## obg (GTPase Obg) in Clostridioides difficile

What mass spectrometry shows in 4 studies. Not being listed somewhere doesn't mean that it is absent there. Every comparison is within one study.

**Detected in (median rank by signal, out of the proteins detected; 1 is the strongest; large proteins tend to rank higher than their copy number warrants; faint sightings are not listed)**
* cultured cells  no. 720 of 1700 (2 studies, 680 to 770)
* cultured cells (Clostridioides difficile with Agathobacter rectalis)  no. 940 of 1700 (1 study)

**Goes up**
* spores vs vegetative cells — spores of Clostridioides difficile 630 vs vegetative cells of Clostridioides difficile 630 grown in culture — 7.3× (n=3)

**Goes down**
* co-culture with Bifidobacterium longum (separated by transwell membrane, 10 h) vs monoculture — Clostridioides difficile ATCC 9689 cells grown in RCM medium in a transwell bottom chamber — 2.7× (n=4)